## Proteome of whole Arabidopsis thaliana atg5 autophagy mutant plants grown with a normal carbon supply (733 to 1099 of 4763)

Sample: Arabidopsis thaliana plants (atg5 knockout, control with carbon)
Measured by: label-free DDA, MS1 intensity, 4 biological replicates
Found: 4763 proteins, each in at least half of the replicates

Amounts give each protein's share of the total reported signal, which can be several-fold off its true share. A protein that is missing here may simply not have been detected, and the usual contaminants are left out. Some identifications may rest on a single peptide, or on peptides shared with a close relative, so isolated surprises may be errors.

Chaperonin CPN60-like 1, mitochondrial (At2g33210): 0.023%; Fasciclin-like arabinogalactan protein 8 (FLA8): 0.023%; Auxin transport protein BIG (BIG): 0.023%; Small ribosomal subunit protein uS17x (RPS11C): 0.023%; Universal stress protein (AT3G53990.1): 0.023%; Large ribosomal subunit protein eL22y (RPL22C): 0.023%; 2-isopropylmalate synthase 1, chloroplastic (IPMS1): 0.023%; Thiosulfate/3-mercaptopyruvate sulfurtransferase 1, mitochondrial (STR1): 0.023%; Large ribosomal subunit protein eL32y (RPL32B): 0.023%; Pyruvate, phosphate dikinase 1, chloroplastic (PPDK): 0.023%; Monodehydroascorbate reductase 3 (MDAR3): 0.023%; 3-isopropylmalate dehydratase small subunit 3 (SSU3): 0.023%; MLP-like protein 43 (MLP43): 0.023%; Dirigent protein 14 (DIR14): 0.023%; Prohibitin-3, mitochondrial (PHB3): 0.023%; Nudix hydrolase 3 (NUDT3): 0.023%; Mitochondrial dicarboxylate/tricarboxylate transporter DTC (DTC): 0.023%; S-adenosylmethionine synthase 2 (SAM2): 0.022%; SNF1-related protein kinase regulatory subunit gamma-1 (KING1): 0.022%; Acyl-coenzyme A oxidase 3, peroxisomal (ACX3): 0.022%; Aspartate carbamoyltransferase, chloroplastic (PYRB): 0.022%; FERREDOXIN-NADP(+) OXIDOREDUCTASE -LIKE (AT1G15140.1): 0.022%; Tubulin beta-4 chain (TUBB4): 0.022%; Large ribosomal subunit protein eL27x (RPL27C): 0.022%; 1-aminocyclopropane-1-carboxylate oxidase 4 (ACO4): 0.022%; Glucose-6-phosphate 1-dehydrogenase 6, cytoplasmic (G6PD6): 0.022%; SufE-like protein 1, chloroplastic/mitochondrial (SUFE1): 0.022%.
Calnexin homolog 1 (CNX1): 0.022%; Probable voltage-gated potassium channel subunit beta (KAB1): 0.022%; Acyl carrier protein 4, chloroplastic (ACP4): 0.022%; Glutamate-1-semialdehyde 2,1-aminomutase 2, chloroplastic (GSA2): 0.022%; Cysteine synthase, mitochondrial (OASC): 0.022%; Glycine-rich RNA-binding protein 2, mitochondrial (RBG2): 0.022%; 26S proteasome non-ATPase regulatory subunit 13 homolog B (RPN9B): 0.022%; Alpha-dioxygenase 1 (DOX1): 0.022%; Large ribosomal subunit protein bL31c (RPL31): 0.021%; Anaerobic nitrite reductase AHB2 (AHB2): 0.021%; SKU5 similar 5 (At1g76160): 0.021%; Serine/threonine-protein phosphatase 2A 65 kDa regulatory subunit A alpha isoform (PP2AA1): 0.021%; Phenylalanine--tRNA ligase, chloroplastic/mitochondrial (At3g58140): 0.021%; 26S proteasome non-ATPase regulatory subunit 7 homolog A (RPN8A): 0.021%; Universal stress protein PHOS32 (PHOS32): 0.021%; Aminoaldehyde dehydrogenase ALDH10A9, peroxisomal (ALDH10A9): 0.021%; Protein TIC110, chloroplastic (TIC110): 0.021%; Histidinol dehydrogenase, chloroplastic (HISN8): 0.021%; 3'(2'),5'-bisphosphate nucleotidase 1 (SAL1): 0.021%; Dehydrin ERD14 (ERD14): 0.021%; Protein AIG2 B (AIG2B): 0.021%; Xylulose kinase 2 (XK2): 0.021%; 3-oxo-Delta(4,5)-steroid 5-beta-reductase (VEP1): 0.021%; Probable phospholipid hydroperoxide glutathione peroxidase 6, mitochondrial (GPX6): 0.021%; GMP synthase [glutamine-hydrolyzing] (At1g63660): 0.021%; Leucine aminopeptidase 2, chloroplastic (LAP2): 0.021%; Heat shock protein 90-6, mitochondrial (HSP90-6): 0.021%.
Guanosine nucleotide diphosphate dissociation inhibitor 2 (GDI2): 0.021%; Calmodulin-7 (CAM7): 0.021%; Ankyrin repeat domain-containing protein 2B (AKR2B): 0.021%; Isocitrate dehydrogenase [NADP], chloroplastic/mitochondrial (At5g14590): 0.021%; Large ribosomal subunit protein eL36x (RPL36C): 0.021%; Large ribosomal subunit protein bL19cy (At5g47190): 0.02%; Thioredoxin-like protein CDSP32, chloroplastic (CDSP32): 0.02%; At2g10940/F15K19.1 (At2g10940): 0.02%; Succinate-semialdehyde dehydrogenase, mitochondrial (ALDH5F1): 0.02%; Naringenin,2-oxoglutarate 3-dioxygenase (F3H): 0.02%; Glutathione S-transferase DHAR2 (DHAR2): 0.02%; ABC transporter E family member 2 (ABCE2): 0.02%; Uracil phosphoribosyltransferase, chloroplastic (UPP): 0.02%; T10F20.8 protein (At1g18070): 0.02%; 4-hydroxy-3-methylbut-2-enyl diphosphate reductase, chloroplastic (ISPH): 0.02%; Rubisco accumulation factor 1.1, chloroplastic (RAF1.1): 0.02%; Uncharacterized protein At4g19880 (At4g19880): 0.02%; Small ribosomal subunit protein uS3x (RPS3C): 0.02%; Succinate dehydrogenase [ubiquinone] flavoprotein subunit 1, mitochondrial (SDH1-1): 0.02%; UDP-sulfoquinovose synthase, chloroplastic (SQD1): 0.02%; Proteasome subunit alpha type-4-A (PAC1): 0.02%; Non-specific lipid-transfer protein 2 (LTP2): 0.02%; L-ascorbate peroxidase 3 (APX3): 0.02%; Small ribosomal subunit protein uS15c (rps15): 0.02%; Large ribosomal subunit protein eL28y (RPL28C): 0.02%; Small COPII coat GTPase SAR1A (SAR1A): 0.02%; (thale cress) hypothetical protein (At5g44720): 0.02%.
Mitochondrial outer membrane protein porin 1 (VDAC1): 0.02%; ATP synthase subunit O, mitochondrial (At5g13450): 0.02%; Annexin D2 (ANN2): 0.02%; Long chain acyl-CoA synthetase 4 (LACS4): 0.02%; Large ribosomal subunit protein uL18c (RPL18): 0.02%; UDP-glucose 6-dehydrogenase 3 (UGD3): 0.02%; 4-alpha-glucanotransferase DPE2 (DPE2): 0.02%; Villin-2 (VLN2): 0.02%; Ribulose-5-phosphate-3-epimerase, chloroplastic (RPE): 0.02%; Bifunctional 3-dehydroquinate dehydratase/shikimate dehydrogenase, chloroplastic (EMB3004): 0.02%; ATP synthase subunit delta, chloroplastic (ATPD): 0.019%; Small ribosomal subunit protein uS11y (RPS14B): 0.019%; Large ribosomal subunit protein bL27c (RPL27): 0.019%; Sulfite oxidase (SOX): 0.019%; Aldo-keto reductase family 4 member C8 (AKR4C8): 0.019%; Large ribosomal subunit protein cL37 (PSRP5): 0.019%; AT5g26280/T19G15_130 (At5g26280): 0.019%; Acyl-coenzyme A oxidase 4, peroxisomal (ACX4): 0.019%; Large ribosomal subunit protein bL17c (RPL17): 0.019%; 6,7-dimethyl-8-ribityllumazine synthase, chloroplastic (At2g44050): 0.019%; Protein TOPLESS (TPL): 0.019%; Photosystem II stability/assembly factor HCF136, chloroplastic (HCF136): 0.019%; Alpha/beta-Hydrolases superfamily protein (At2g32520): 0.019%; Triosephosphate isomerase, chloroplastic (TIM): 0.019%; Probable galactinol--sucrose galactosyltransferase 6 (RFS6): 0.019%; AT1G07750 protein (At1g07750): 0.019%; Eukaryotic initiation factor 4A-3 (TIF4A-3): 0.019%.
Acetylglutamate kinase, chloroplastic (NAGK): 0.019%; Uroporphyrinogen decarboxylase 1, chloroplastic (HEME1): 0.019%; Ferredoxin-dependent glutamate synthase 2, chloroplastic (GLU2): 0.019%; Glyoxylate/hydroxypyruvate reductase A HPR2 (HPR2): 0.019%; Coatomer subunit epsilon-1 (At1g30630): 0.019%; 3-dehydroquinate synthase, chloroplastic (DHQS): 0.018%; AT5G36210.1: 0.018%; Dihydrolipoyllysine-residue acetyltransferase component 5 of pyruvate dehydrogenase complex, chloroplastic (EMB3003): 0.018%; Large ribosomal subunit protein eL30y (RPL30B): 0.018%; ATP-dependent Clp protease ATP-binding subunit CLPT2, chloroplastic (CLPT2): 0.018%; Aminopeptidase P1 (APP1): 0.018%; Metacaspase-4 (AMC4): 0.018%; Eukaryotic translation initiation factor 3 subunit C (TIF3C1): 0.018%; Small ribosomal subunit protein eS6z (RPS6A): 0.018%; Transketolase-2, chloroplastic (TKL-2): 0.018%; Divinyl chlorophyllide a 8-vinyl-reductase, chloroplastic (DVR): 0.018%; actin 3 (AT3G53750.1): 0.018%; Proteasome subunit beta type-3-A (PBC1): 0.018%; Glutathione S-transferase U13 (GSTU13): 0.018%; NADH dehydrogenase [ubiquinone] 1 alpha subcomplex subunit 9, mitochondrial (At2g20360): 0.018%; Photosystem I chlorophyll a/b-binding protein 3-1, chloroplastic (LHCA3): 0.018%; Small ribosomal subunit protein eS27w (RPS27D): 0.018%; transaldolase (At1g12230): 0.018%; AT5g14910/F2G14_30 (At5g14910): 0.018%; Diaminopimelate epimerase, chloroplastic (DAPF): 0.018%; Protein disulfide isomerase-like 1-3 (PDIL1-3): 0.018%; Hydroxymethylglutaryl-CoA synthase (HMGS): 0.018%.
Acireductone dioxygenase 3 (ARD3): 0.018%; Probable UDP-arabinopyranose mutase 5 (RGP5): 0.018%; Small ribosomal subunit protein cS23z (At1g68590): 0.018%; Aquaporin TIP1-2 (TIP1-2): 0.018%; Basic transcription factor 3 (BTF3): 0.018%; Large ribosomal subunit protein eL24y (RPL24B): 0.018%; plastid transcriptionally active 17 (At1g80480): 0.018%; Exportin-2 (CAS): 0.018%; Uncharacterized protein At5g15610 (At5g15610): 0.018%; Rubisco accumulation factor 1.2, chloroplastic (RAF1.2): 0.018%; Ornithine transcarbamylase, chloroplastic (OTC): 0.018%; Polyribonucleotide nucleotidyltransferase 1, chloroplastic (PNP1): 0.018%; Uncharacterized protein At5g48480 (At5g48480): 0.018%; Cold shock protein 2 (CSP2): 0.018%; M18 aspartyl aminopeptidase2 (AT5G60160.1): 0.017%; Probable nucleoredoxin 1 (At1g60420): 0.017%; Ubiquitin-conjugating enzyme E2 36 (UBC36): 0.017%; eukaryotic translation initiation factor 3G1 (At3g11400): 0.017%; Pentatricopeptide repeat-containing protein At5g46580, chloroplastic (At5g46580): 0.017%; Phosphoethanolamine N-methyltransferase 2 (NMT2): 0.017%; 26S proteasome non-ATPase regulatory subunit 4 homolog (RPN10): 0.017%; Cytosolic calcium-binding protein 2 (CCaP2): 0.017%; ATP synthase subunit gamma, mitochondrial (ATPC): 0.017%; Phospholipid hydroperoxide glutathione peroxidase 1, chloroplastic (GPX1): 0.017%; Probable aldo-keto reductase 2 (AGD2): 0.017%; ARM repeat superfamily protein (At3g08943): 0.017%; prolyl aminopeptidase 2 (AT3G61540.1): 0.017%.
Pentatricopeptide repeat-containing protein At4g16390, chloroplastic (P67): 0.017%; UDP-glycosyltransferase 74B1 (UGT74B1): 0.017%; Ubiquitin carboxyl-terminal hydrolase 6 (UBP6): 0.017%; Transportin-1 (TRN1): 0.017%; Alanine--glyoxylate aminotransferase 2 homolog 1, mitochondrial (AGT2): 0.017%; Pectinesterase/pectinesterase inhibitor 3 (PME3): 0.017%; Farnesyl pyrophosphate synthase 2 (FPS2): 0.017%; Kunitz trypsin inhibitor 4 (KTI4): 0.017%; Uroporphyrinogen-III synthase, chloroplastic (UROS): 0.017%; Acetyl-coenzyme A carboxylase carboxyl transferase subunit beta, chloroplastic (accD): 0.017%; Aspartate--tRNA ligase, chloroplastic/mitochondrial (At4g33760): 0.017%; Nuclear transport factor 2A (NTF2A): 0.017%; At2g27680/F15K20.22 (At2g27680): 0.017%; Small ribosomal subunit protein eS25y (RPS25B): 0.016%; Proline--tRNA ligase, chloroplastic/mitochondrial (OVA6): 0.016%; Phospho-2-dehydro-3-deoxyheptonate aldolase 2, chloroplastic (DHS2): 0.016%; NADH dehydrogenase [ubiquinone] flavoprotein 1, mitochondrial (At5g08530): 0.016%; RESPONSIVE TO DESICCATION 2 (At2g21620): 0.016%; Patellin-1 (PATL1): 0.016%; Phenylalanine ammonia-lyase 1 (PAL1): 0.016%; RNA-binding (RRM/RBD/RNP motifs) family protein (At1g01080): 0.016%; Dihydroorotase, mitochondrial (PYR4): 0.016%; Uncharacterized protein At5g14260 (At5g14260): 0.016%; ABC transporter I family member 6, chloroplastic (ABCI6): 0.016%; Delta(24)-sterol reductase (DIM): 0.016%; Magnesium-chelatase subunit ChlH, chloroplastic (CHLH): 0.016%; Pyruvate kinase (At2g36580): 0.016%.
NADH dehydrogenase [ubiquinone] 1 alpha subcomplex subunit 6 (At3g12260): 0.016%; Alpha-aminoadipic semialdehyde synthase (LKR/SDH): 0.016%; Nascent polypeptide-associated complex subunit alpha-like protein 2 (At3g49470): 0.016%; Glutamate--tRNA ligase, cytoplasmic (At5g26710): 0.016%; Jacalin-related lectin 10 (JAL10): 0.016%; Uncharacterized protein At4g28440 (At4g28440): 0.016%; Dimethylallyl, adenosine tRNA methylthiotransferase (At1g62780): 0.016%; Cysteine--tRNA ligase 2, cytoplasmic (At5g38830): 0.016%; DEAD-box ATP-dependent RNA helicase 53, mitochondrial (RH53): 0.016%; ATP phosphoribosyltransferase 2, chloroplastic (HISN1B): 0.016%; Adenosylhomocysteinase 2 (SAHH2): 0.016%; Bifunctional purple acid phosphatase 26 (PAP26): 0.016%; Calvin cycle protein CP12-1, chloroplastic (CP12-1): 0.016%; Large ribosomal subunit protein uL29c (RPL29): 0.016%; Importin subunit beta-1 (KPNB1): 0.016%; 3-isopropylmalate dehydrogenase 3, chloroplastic (IMDH3): 0.016%; Protein REDUCED CHLOROPLAST COVERAGE 2 (REC2): 0.016%; maternal effect embryo arrest 59 (At4g37300): 0.016%; Pyruvate dehydrogenase E1 component subunit beta-2, chloroplastic (PDH-E1 BETA): 0.016%; Beta-adaptin-like protein B (BETAB-AD): 0.016%; Photosystem II D2 protein (psbD): 0.016%; 6-phosphogluconolactonase 3, chloroplastic (PGL3): 0.016%; Large ribosomal subunit protein eL13x (RPL13D): 0.016%; Glutamyl-tRNA(Gln) amidotransferase subunit B, chloroplastic/mitochondrial (GATB): 0.016%; Adenylylsulfatase HINT1 (HINT1): 0.016%; Eukaryotic translation initiation factor isoform 4E (EIF(ISO)4E): 0.016%; AT3g17020/K14A17_14 (At3g17020): 0.016%.
Glutathione S-transferase U5 (GSTU5): 0.015%; Cysteine proteinase RD21A (RD21A): 0.015%; Fructose-1,6-bisphosphatase, cytosolic (CYFBP): 0.015%; Glutathione S-transferase F6 (GSTF6): 0.015%; NAD-dependent malic enzyme 1, mitochondrial (NAD-ME1): 0.015%; E3 ubiquitin-protein ligase UPL2 (UPL2): 0.015%; Protease Do-like 2, chloroplastic (DEGP2): 0.015%; Nascent polypeptide-associated complex subunit beta (At1g73230): 0.015%; Chlorophyll a-b binding protein CP29.1, chloroplastic (LHCB4.1): 0.015%; AT1G56050.1: 0.015%; Stress-response A/B barrel domain-containing protein At5g22580 (At5g22580): 0.015%; Cell division protein FtsZ homolog 1, chloroplastic (FTSZ1): 0.015%; 3-isopropylmalate dehydratase small subunit 2 (SSU2): 0.015%; Aldo/keto reducatase family protein (At1g04420): 0.015%; Uncharacterized protein (At3g53560): 0.015%; Haloacid dehalogenase-like hydrolase domain-containing protein At4g39970 (At4g39970): 0.015%; Ras-related protein RABA1b (RABA1B): 0.015%; Serine/threonine-protein phosphatase PP2A-3 catalytic subunit (PP2A3): 0.015%; Proteasome subunit beta type-7-A (PBB1): 0.015%; RGG repeats nuclear RNA binding protein B (RGGB): 0.015%; Beta-D-xylosidase 4 (BXL4): 0.015%; Monocopper oxidase-like protein SKU5 (SKU5): 0.015%; Nitrate reductase [NADH] 1 (NIA1): 0.015%; MLP-like protein 28 (MLP28): 0.015%; Lectin-like protein LEC (LEC): 0.014%; secreted aspartic protease 2 (AT1G03220.1): 0.014%; Large ribosomal subunit protein uL30w (RPL7D): 0.014%.
UDP-glucose 6-dehydrogenase 2 (UGD2): 0.014%; NADH dehydrogenase [ubiquinone] iron-sulfur protein 1, mitochondrial (EMB1467): 0.014%; Protein transport protein SEC24 A (SEC24A): 0.014%; COP9 signalosome complex subunit 4 (CSN4): 0.014%; Probable sucrose-phosphatase 2 (SPP2): 0.014%; Bifunctional monothiol glutaredoxin-S16, chloroplastic (GRXS16): 0.014%; Chaperone protein ClpC2, chloroplastic (CLPC2): 0.014%; Phragmoplastin DRP1A (DRP1A): 0.014%; Peptidyl-prolyl cis-trans isomerase CYP38, chloroplastic (CYP38): 0.014%; Methylthioribose-1-phosphate isomerase (At2g05830): 0.014%; Small ribosomal subunit protein eS28x (RPS28C): 0.014%; UDP-glycosyltransferase 88A1 (UGT88A1): 0.014%; Nitrogen regulatory protein P-II homolog (GLB1): 0.014%; Aquaporin PIP2-1 (PIP2-1): 0.014%; glucose-6-phosphate 1-epimerase (At5g66530): 0.014%; ATP-dependent 6-phosphofructokinase 5, chloroplastic (PFK5): 0.014%; Methylmalonate-semialdehyde dehydrogenase [acylating], mitochondrial (ALDH6B2): 0.014%; NADPH:quinone oxidoreductase (NQR): 0.014%; Acylamino-acid-releasing enzyme (AARE): 0.014%; ATP-citrate synthase beta chain protein 1 (ACLB-1): 0.014%; Mitochondrial outer membrane protein porin 2 (VDAC2): 0.014%; Peptidyl-prolyl cis-trans isomerase Pin1 (PIN1): 0.014%; NADH dehydrogenase [ubiquinone] flavoprotein 2, mitochondrial (At4g02580): 0.014%; Serine carboxypeptidase-like 49 (SCPL49): 0.014%; Enoyl reductase (ER) domain-containing protein (At4g21580): 0.014%; AT5G56350.1: 0.014%; H/ACA ribonucleoprotein complex subunit 2 (At5g20160): 0.014%.
ATP-dependent Clp protease proteolytic subunit-related protein 1, chloroplastic (CLPR1): 0.014%; Pectinesterase/pectinesterase inhibitor 18 (PME18): 0.014%; Guanosine deaminase (GSDA): 0.014%; 2-oxoadipate dioxygenase/decarboxylase (At1g27020): 0.014%; ABC transporter F family member 1 (ABCF1): 0.014%; nodulin/glutamine synthase-like protein (At3g53180): 0.014%; NADP-dependent malic enzyme 4, chloroplastic (NADP-ME4): 0.014%; Cell wall integrity/stress response component (At5g66090): 0.014%; Bifunctional aspartokinase/homoserine dehydrogenase 2, chloroplastic (AKHSDH2): 0.014%; Magnesium protoporphyrin IX methyltransferase, chloroplastic (CHLM): 0.014%; Putative 4-hydroxy-4-methyl-2-oxoglutarate aldolase 2 (At5g16450): 0.013%; Monothiol glutaredoxin-S17 (GRXS17): 0.013%; Glutamine--tRNA ligase, cytoplasmic (OVA9): 0.013%; ATP-dependent Clp protease ATP-binding subunit CLPT1, chloroplastic (CLPT1): 0.013%; Omega-amidase, chloroplastic (NLP3): 0.013%; Methylthioalkylmalate synthase 3, chloroplastic (MAM3): 0.013%; Signal recognition particle subunit SRP54, chloroplastic (FFC): 0.013%; La protein 1 (LA1): 0.013%; Aspartate--tRNA ligase 2, cytoplasmic (IBI1): 0.013%; Glutamate dehydrogenase 1 (GDH1): 0.013%; Eukaryotic translation initiation factor 2 subunit beta (EIF2B): 0.013%; ATP-dependent Clp protease proteolytic subunit-related protein 2, chloroplastic (CLPR2): 0.013%; Protein AUXIN SIGNALING F-BOX 3 (AFB3): 0.013%; Putative GDP-L-fucose synthase 2 (GER2): 0.013%; Gamma carbonic anhydrase 2, mitochondrial (GAMMACA2): 0.013%; Flavonol 7-O-rhamnosyltransferase (UGT89C1): 0.013%; Serine/threonine-protein phosphatase 5 (PAPP5): 0.013%.
NADP-dependent oxidoreductase domain-containing protein (At1g59960): 0.013%; Fasciclin-like arabinogalactan protein 2 (FLA2): 0.013%; Farnesyl pyrophosphate synthase 1, mitochondrial (FPS1): 0.013%; Probable carboxylesterase 12 (CXE12): 0.013%; Aromatic aminotransferase ISS1 (ISS1): 0.013%; Jacalin-related lectin 35 (JAL35): 0.013%; Ribosomal RNA small subunit methyltransferase G (At2g45990): 0.013%; Nitrilase 3 (NIT3): 0.013%; EMBRYO DEFECTIVE 2799 (At2g39080): 0.013%; Brefeldin A-inhibited guanine nucleotide-exchange protein 5 (BIG5): 0.013%; SELENOPROTEIN O (At5g13030): 0.013%; Peptidase A1 domain-containing protein (At3g54400): 0.013%; Riboflavin biosynthesis protein PYRD, chloroplastic (PYRD): 0.013%; Uncharacterized protein (At3g05900): 0.013%; eukaryotic translation initiation factor 2 gamma subunit (At1g04170): 0.013%; V-type proton ATPase subunit H (VHA-H): 0.013%; Spermidine synthase 2 (SPDSYN2): 0.013%; DNA damage-binding protein 1a (DDB1A): 0.013%; Photosystem II CP47 reaction center protein (psbB): 0.013%; Heat shock 70 kDa protein BIP1 (BIP1): 0.013%; Glycine--tRNA ligase, chloroplastic/mitochondrial 2 (EDD1): 0.013%; Protein EXPORTIN 1A (XPO1): 0.013%; ACT domain-containing protein ACR12 (ACR12): 0.013%; Glutamine synthetase cytosolic isozyme 1-1 (GLN1-1): 0.013%; NAD(P)-binding Rossmann-fold superfamily protein (At1g01800): 0.013%; Eukaryotic translation initiation factor 3 subunit H (TIF3H1): 0.013%; Eukaryotic translation initiation factor 2 subunit alpha homolog (At2g40290): 0.013%.
Protease Do-like 1, chloroplastic (DEGP1): 0.013%; Diphosphomevalonate decarboxylase MVD1, peroxisomal (MVD1): 0.013%; Protein YCF54, chloroplastic (YCF54): 0.013%; 14-3-3-like protein GF14 upsilon (GRF5): 0.013%; Proline--tRNA ligase, cytoplasmic (At3g62120): 0.013%; Acid beta-fructofuranosidase 4, vacuolar (BFRUCT4): 0.013%; Prolyl endopeptidase (At1g50380): 0.013%; Aldo-keto reductase family 4 member C10 (AKR4C10): 0.013%; Citrate synthase 3, peroxisomal (CSY3): 0.013%; Transducin family protein / WD-40 repeat family protein (At3g18860): 0.012%; enhancer of sos3-1 (AT5G17170.1): 0.012%; ATP-dependent 6-phosphofructokinase 7 (PFK7): 0.012%; Glycerophosphodiester phosphodiesterase GDPDL4 (GDPDL4): 0.012%; Small ubiquitin-related modifier 2 (SUMO2): 0.012%; Photosystem I reaction center subunit N, chloroplastic (PSAN): 0.012%; Small ribosomal subunit protein uS14c (rps14): 0.012%; Fasciclin-like arabinogalactan protein 7 (FLA7): 0.012%; Phenylalanine ammonia-lyase 3 (PAL3): 0.012%; Peroxidase 45 (PER45): 0.012%; L-arabinokinase (ARA1): 0.012%; CBBY-like protein (CBBY): 0.012%; Vesicle-fusing ATPase (NSF): 0.012%; Photosystem II protein D1 (psbA): 0.012%; Fasciclin-like arabinogalactan protein 1 (FLA1): 0.012%; Glutamate--tRNA ligase, chloroplastic/mitochondrial (OVA3): 0.012%; ATP-dependent Clp protease proteolytic subunit 3, chloroplastic (CLPP3): 0.012%; Photosynthetic NDH subunit of lumenal location 5, chloroplastic (PNSL5): 0.012%.
3-hydroxyisobutyryl-CoA hydrolase-like protein 3, mitochondrial (At4g13360): 0.012%; UDP-glycosyltransferase 74C1 (UGT74C1): 0.012%; Non-specific lipid-transfer protein 1 (LTP1): 0.012%; 26S proteasome non-ATPase regulatory subunit 13 homolog A (RPN9A): 0.012%; Arginase 2, chloroplastic/mitochondrial (ARGAH2): 0.012%; Peroxidase 69 (PER69): 0.012%; Leucine aminopeptidase (LKHA4): 0.012%; Cystathionine beta-lyase, chloroplastic (At3g57050): 0.012%; ABC transporter G family member 36 (ABCG36): 0.012%; phosphoribosylaminoimidazole carboxylase (At2g37690): 0.012%; Large ribosomal subunit protein eL37z (RPL37A): 0.012%; Lysine--tRNA ligase, cytoplasmic (At3g11710): 0.012%; AT5G53670.1: 0.012%; ARABIDOPSIS THALIANA TRIACYLGLYCEROL LIPASE-LIKE 1, triacylglycerol lipase-like 1 (AT1G45201.3): 0.012%; AT5g66420/K1F13_7 (At5g66420): 0.012%; Pyrophosphate-energized vacuolar membrane proton pump 1 (AVP1): 0.012%.